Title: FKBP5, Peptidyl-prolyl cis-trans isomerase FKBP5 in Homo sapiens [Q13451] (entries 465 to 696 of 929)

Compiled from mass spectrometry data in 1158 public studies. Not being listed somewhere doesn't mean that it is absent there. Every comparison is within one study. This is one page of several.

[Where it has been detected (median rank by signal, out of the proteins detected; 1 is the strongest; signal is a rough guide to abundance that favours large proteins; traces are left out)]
  skin tumor: #2200 of 6500 (1 study)
  Mast97 cells: #2500 of 8700 (1 study)
  UM-UC-3 cells: #2000 of 5200 (1 study)
  Calu-3 cells: #2400 of 7400 (2 studies, 1600 to 3100)
  C3A cells: #1600 of 3400 (1 study)
  DAOY cells: #2100 of 5900 (2 studies, 1200 to 3000)
  HBLAK cells: #1400 of 2400 (1 study)
  A431 cells: #2500 of 8000 (2 studies, 2200 to 2800)
  skeletal muscle fibers: #1400 of 2400 (1 study)
  H4 neuroglioma cells: #1600 of 3500 (1 study)
  giant cell tumor of bone cells: #2300 of 7000 (1 study)
  blood outgrowth endothelial cells: #2600 of 8300 (1 study)
  left atrial appendage: #1300 of 2200 (1 study)
  ACHN cells: #1600 of 3400 (1 study)
  circulating osteoprogenitor cells: #1500 of 2900 (1 study)
  colon mucosa: #1700 of 3700 (4 studies, 1500 to 2100)
  colon: #1900 of 4400 (6 studies, 970 to 2500)
  frontal cortex: #2100 of 5500 (2 studies, 1700 to 2500)
  intracellular in epithelial cells (Pseudomonas aeruginosa with Homo sapiens): #1800 of 4200 (1 study)
  gastric cancer cell lines: #2500 of 7500 (1 study)
  SK-N-SH cells (Homo sapiens with Severe acute respiratory syndrome coronavirus 2): #1900 of 4600 (1 study)
  PSN1 cells: #2700 of 8900 (1 study)
  sputum: #1400 of 2600 (1 study)
  heart: #1900 of 4200 (1 study)
  OCI-AML3 cells: #2100 of 5200 (2 studies, 1600 to 2500)
  myocardium: #2200 of 6000 (1 study)
  metastatic tumor: #1300 of 2100 (1 study)
  glomeruli: #1800 of 4000 (2 studies, 1300 to 2300)
  medulloblastoma: #2500 of 7700 (2 studies, 1900 to 3100)
  DLD-1 cells: #1900 of 4200 (8 studies, middle half 1500 to 2500)
  semen: #1200 of 1800 (1 study)
  left atrium: #2100 of 5300 (1 study)
  iPSC-derived cardioids: #2000 of 4600 (1 study)
  olfactory bulb: #1600 of 3000 (2 studies, 1500 to 1700)
  thyroid gland: #1900 of 4100 (2 studies, 1400 to 2300)
  mitral valve: #1600 of 3000 (1 study)
  thoracic aorta: #2400 of 6800 (1 study)
  TIG-3 cells: #2400 of 6700 (1 study)
  A1847 cells: #2000 of 4400 (1 study)
  mature monocyte-derived dendritic cells: #1800 of 3800 (1 study)
  MO3.13 cells: #1700 of 3200 (1 study)
  HUVEC-CS cells: #2300 of 5900 (1 study)
  iPSC-derived cardiomyocytes: #2300 of 6100 (6 studies, 820 to 3800)
  pluripotent stem cells: #2200 of 5600 (1 study)
  ChiPS4 cells: #1900 of 3900 (1 study)
  cancer-associated fibroblasts: #2400 of 6700 (2 studies, 2200 to 2700)
  glioblastoma cells: #2500 of 6800 (4 studies, 620 to 4100)
  U-87 MG cells: #2600 of 7400 (3 studies, 600 to 4500)
  Caki-1 cells: #1700 of 3400 (1 study)
  prostate: #1500 of 2500 (3 studies, 620 to 1600)
  KURAMOCHI cells: #2200 of 5100 (1 study)
  tumor interstitial fluid: #1400 of 2200 (1 study)
  colorectal tumor: #2200 of 5100 (4 studies, 1800 to 3200)
  HPAC cells: #2400 of 6100 (1 study)
  LNCaP AI cells: #2500 of 6700 (1 study)
  RPE1 cells: #2200 of 5100 (2 studies, 1900 to 2500)
  pluripotent stem cell-derived neurons: #2000 of 4100 (1 study)
  brainstem organoids: #1700 of 3000 (1 study)
  EBC-1 cells: #2600 of 7100 (1 study)
  fibroblasts: #2600 of 7300 (3 studies, 1700 to 4900)
  HCT-15 cells: #2400 of 5900 (2 studies, 1900 to 2900)
  ovarian carcinoma: #2100 of 4400 (1 study)
  transplanted colon organoids: #2100 of 4700 (1 study)
  AC16 cells (Homo sapiens with Severe acute respiratory syndrome coronavirus 2): #2000 of 4400 (1 study)
  iPSC-derived dopaminergic neurons: #2900 of 8800 (1 study)
  SK-MEL-28 cells: #3200 of 11000 (1 study)
  THP-1 cells (Homo sapiens with Mycobacterium marinum): #1700 of 3100 (1 study)
  PC-3 cells: #2600 of 6900 (7 studies, 2100 to 3800)
  prefrontal cortex: #2900 of 8500 (1 study)
  adrenal medulla: #1500 of 2400 (1 study)
  cardiac organoids: #2300 of 5200 (2 studies, 1900 to 2600)
  SKOV3-IP1 cells: #2500 of 6300 (1 study)
  ARPE-19 cells: #2600 of 6600 (2 studies, 1900 to 3200)
  skull: #2300 of 5100 (1 study)
  Caco-2 cells (Homo sapiens with Severe acute respiratory syndrome coronavirus 2): #2200 of 5100 (4 studies, 1200 to 3100)
  HCCLM3 cells: #2400 of 5800 (1 study)
  aortic valve: #2000 of 3800 (1 study)
  skeletal muscle myotubes: #1900 of 3400 (2 studies, 1400 to 2300)
  muscle-tendon tissue: #1800 of 3000 (1 study)
  cerebral organoids: #2600 of 6500 (6 studies, 1400 to 4300)
  left ventricle: #2300 of 5000 (3 studies, 2000 to 2500)
  CA1 region of hippocampus: #2400 of 5300 (1 study)
  anterior lens capsule: #2400 of 5500 (1 study)
  infrarenal aorta: #1600 of 2300 (1 study)
  HK-2 cells: #2200 of 4600 (2 studies, 1600 to 2800)
  kidney organoids: #2000 of 3800 (2 studies, 1600 to 2500)
  patient-derived tumoroids: #2700 of 6600 (1 study)
  H4 cells: #2400 of 5100 (1 study)
  bronchoalveolar lavage fluid: #1700 of 2800 (2 studies, 580 to 2900)
  white matter: #2400 of 5200 (2 studies)
  pelvis: #2500 of 5400 (1 study)
  pancreatic stroma: #2400 of 5300 (1 study)
  OV231 cells: #2800 of 7200 (1 study)
  colon goblet cells: #2800 of 6800 (1 study)
  tonsil: #2400 of 5000 (1 study)
  dorsolateral prefrontal cortex: #1800 of 2800 (1 study)
  iris: #1800 of 2800 (1 study)
  carotid atherosclerotic plaque: #2200 of 4400 (1 study)
  H1792 cells: #1800 of 2900 (1 study)
  exocrine pancreas parenchyma: #2600 of 5900 (1 study)
  podocytes: #1800 of 2900 (1 study)
  colon organoids: #2900 of 7500 (1 study)
  A549 cells (Homo sapiens with Severe acute respiratory syndrome coronavirus 2): #2200 of 4100 (4 studies, 1800 to 2600)
  A673 cells: #2700 of 6300 (1 study)
  H1299 cells: #3000 of 7500 (2 studies, 2300 to 3700)
  medulloblastoma tumor: #3100 of 8300 (1 study)
  SNU-387 cells: #2800 of 6300 (2 studies, 2400 to 3100)
  bladder cancer cell lines: #2400 of 4900 (1 study)
  stem cell-derived cardiomyocyte aggregates: #2200 of 4000 (1 study)
  OE33 cells: #2300 of 4600 (2 studies, 1400 to 3300)
  KM12 cells: #2600 of 5500 (2 studies, 1000 to 4200)
  right ventricle myocardium: #1800 of 2600 (1 study)
  TT cells: #3200 of 8100 (1 study)
  hippocampus: #2400 of 4700 (2 studies, 2400 to 2500)
  limbal epithelial stem cells: #2300 of 4100 (1 study)
  iPSC-derived neurons: #2900 of 6800 (6 studies, 1700 to 3900)
  HPNE cells: #2500 of 4900 (1 study)
  occipital cortex: #2200 of 3800 (1 study)
  BT-474 cells: #2700 of 5400 (2 studies, 1200 to 4200)
  pelvis bone marrow: #2700 of 5500 (1 study)
  paraganglioma: #2100 of 3500 (1 study)
  cervical squamous cell carcinoma cells: #2900 of 6300 (1 study)
  A549 cells (Homo sapiens with Human adenovirus C serotype 5): #2800 of 5600 (1 study)
  low-grade serous ovarian cancer cells: #2200 of 3400 (1 study)
  A375 cells: #2900 of 6000 (12 studies, middle half 2200 to 3200)
  substantia nigra: #2600 of 5000 (2 studies, 2100 to 3200)
  trophoblast stem cells: #2700 of 5200 (2 studies, 2000 to 3400)
  kidney tubules: #2600 of 5000 (1 study)
  telencephalic organoids: #2900 of 5900 (1 study)
  esophagus: #2900 of 5900 (2 studies, 2400 to 3400)
  NCI-H23 cells: #2900 of 6100 (2 studies, 1900 to 4000)
  SK-OV-3 cells: #2400 of 3900 (1 study)
  brainstem: #2400 of 4000 (1 study)
  SU.86.86 cells: #3400 of 7900 (1 study)
  iPSC-derived midbrain dopaminergic neurons: #3100 of 6800 (2 studies, 2800 to 3400)
  temporal cortex: #2800 of 5300 (1 study)
  entorhinal cortex: #2700 of 4800 (1 study)
  Capan-2 cells: #2800 of 4900 (1 study)
  organotypic epidermis: #3200 of 6700 (1 study)
  C-28/I2 cells: #2500 of 3800 (1 study)
  KGN cells: #2600 of 4100 (3 studies, 1900 to 2800)
  SIG-M5 cells: #3100 of 5800 (1 study)
  blood: #2400 of 3400 (1 study)
  OVCAR-3 cells: #3800 of 8700 (2 studies, 3300 to 4300)
  gingival fibroblasts (Homo sapiens with Human alphaherpesvirus 1): #2900 of 5200 (1 study)
  NT2-D1 cells: #2800 of 4800 (1 study)
  SK-HEP-1 cells: #2500 of 3600 (1 study)
  right atrial appendage: #2600 of 3900 (1 study)
  MelJuSo cells: #3400 of 6700 (1 study)
  cortical organoids: #2900 of 4800 (1 study)
  LM3 cells: #3000 of 5300 (1 study)
  NCI-H292 cells: #3200 of 6000 (1 study)
  ES-2 cells: #2900 of 4800 (1 study)
  skull bone marrow: #2800 of 4300 (1 study)
  brain organoids (Homo sapiens with Oropouche virus): #3100 of 5200 (1 study)
  A549-ACE2 cells (Homo sapiens with Severe acute respiratory syndrome-related coronavirus): #3300 of 5700 (1 study)
  HPAF-II cells: #3100 of 4900 (1 study)
  A549 cells (Homo sapiens with Influenza B virus): #3200 of 5300 (1 study)
  naive pluripotent stem cells: #2900 of 4300 (1 study)
  vertebra bone marrow: #3300 of 5400 (1 study)
  colorectal adenoma: #3500 of 6300 (2 studies, 2700 to 4300)
  skin fibroblasts: #3600 of 6500 (2 studies, 1900 to 5300)
  low-grade serous ovarian carcinoma cell lines: #3300 of 5500 (1 study)
  neurons: #3400 of 5800 (1 study)
  IGROV1 cells: #3300 of 5200 (1 study)
  NCI-H2030 cells: #3600 of 6200 (1 study)
  interventricular septum: #3400 of 5400 (1 study)
  high-grade glioma: #3100 of 4600 (1 study)
  2-cell embryo: #3600 of 6100 (1 study)
  MD55A3 cells: #4100 of 7700 (1 study)
  induced hepatocytes: #3600 of 5900 (1 study)
  perirhinal cortex: #3300 of 4900 (1 study)
  bile duct: #3200 of 4600 (1 study)
  LPS141 cells: #3900 of 6600 (1 study)
  double-positive cells: #3600 of 5800 (1 study)
  HFFF2 cells: #3900 of 6700 (1 study)
  hepatic stellate cells: #3900 of 6400 (1 study)
  HaCaT cells: #4500 of 8400 (3 studies, 4300 to 5800)
  dermal fibroblasts: #3900 of 6100 (2 studies, 3700 to 4000)
  cultured adipocytes: #3900 of 6000 (1 study)
  enteroids: #4000 of 6300 (1 study)
  jejunal mucosa: #4000 of 6400 (1 study)
  A375R cells: #3900 of 5600 (1 study)
  MRC-5 cells: #4100 of 5900 (1 study)
  WM239A cells: #4500 of 7200 (1 study)
  HaCaT cells (Homo sapiens with Human alphaherpesvirus 1): #4300 of 6600 (1 study)
  germinal vesicle oocytes: #4200 of 6000 (1 study)
  IMR-90 cells: #4700 of 7500 (1 study)
  fibroblasts (Homo sapiens with Murine respirovirus): #5000 of 7300 (1 study)

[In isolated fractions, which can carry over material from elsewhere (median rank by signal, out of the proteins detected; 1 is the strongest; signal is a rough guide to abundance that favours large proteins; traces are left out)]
  U937 cells, culture medium: #130 of 2100 (1 study)
  Expi293F cells, extracellular vesicles: #160 of 2900 (1 study)
  BEAS-2B cells, cytoplasm: #210 of 3800 (1 study)
  K562 cells, NP-40-soluble fraction: #300 of 5400 (1 study)
  pancreatic ductal adenocarcinoma cells, secretome: #240 of 3100 (1 study)
  plasma cells, cell surface: #280 of 3500 (1 study)
  HepaRG cells, culture medium: #130 of 640 (1 study)
  SU-DHL-5 cells, chromatin: #300 of 3400 (1 study)
  H2228 cells, culture medium: #200 of 1300 (1 study)
  H1975 cells, culture medium: #200 of 1200 (1 study)
  H1703 cells, culture medium: #200 of 1100 (1 study)
  HBEC34-KT cells, culture medium: #430 of 5000 (1 study)
  MDS-L cells, nucleus: #310 of 2400 (1 study)
  BEAS-2B cells, nucleus: #400 of 3600 (1 study)
  circulating angiogenic cells, culture medium: #240 of 1100 (1 study)
  KE-37 cells, centrosomes: #400 of 3000 (1 study)
  HCT116 cells, cytoplasm: #450 of 3200 (1 study)
  seminal plasma, extracellular vesicles: #410 of 2200 (1 study)
  HEK293F cells, cytoplasm: #700 of 5700 (1 study)
  saliva, extracellular vesicles: #340 of 1100 (1 study)
  MEG-01 cells, secretome: #500 of 2300 (1 study)
  HEK293 cells, culture medium: #530 of 2500 (1 study)
  HEK293F cells, cytosol: #570 of 2900 (1 study)
  K562 cells, lysosomal insoluble fraction: #700 of 3600 (1 study)
  HEK293 cells, cytosol: #720 of 3500 (1 study)
  HEK293 cells, soluble fraction: #800 of 4300 (1 study)
  Huh7 cells, cytoplasm: #980 of 5700 (1 study)
  brain microvascular endothelial cells, extracellular vesicles: #740 of 2900 (1 study)
  MDA-MB-231 cells, membranes: #940 of 4300 (1 study)
  HCT116 cells, culture medium: #720 of 2500 (1 study)
  N/TERT keratinocytes, cell surface: #830 of 2800 (1 study)
  HEK293F cells, nucleus: #1200 of 5100 (1 study)
  AMO-1 cells, cell surface: #960 of 3300 (1 study)
  nasal epithelial cells, mucus: #1100 of 4000 (1 study)
  MDA-MB-231 cells, cytosol: #1300 of 4200 (1 study)
  BLaER1 cells, chromatin: #1400 of 4800 (1 study)
  fibroblasts, nucleus: #1800 of 6600 (1 study)
  fibroblasts, cytosol (Homo sapiens with Murine respirovirus): #1700 of 5900 (1 study)
  fibroblasts, nucleus (Homo sapiens with Murine respirovirus): #1900 of 6600 (1 study)

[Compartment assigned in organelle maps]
  cytosol: U2OS cells, Flp-In 293 cells, HEK293 cells, SGBS adipocytes, THP-1 cells, iPSC-CMs, CFBE41o- cells, A549 cells

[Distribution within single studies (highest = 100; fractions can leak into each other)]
  haematopoietic and lymphoid cancer cell lines 100, prostate cancer cell lines 74, biliary tract cancer cell lines 71, liver cancer cell lines 47, down to esophagus cancer cell lines 20
  HCC1187 cells 100, HCC70 cells 88, MCF7 cells 86, HCC1937 cells 77, down to BT-549 cells 35
  T47D cells 100, MCF7 cells 65, HCC1143 cells 54, HCC38 cells 50, down to SUM149PT cells 26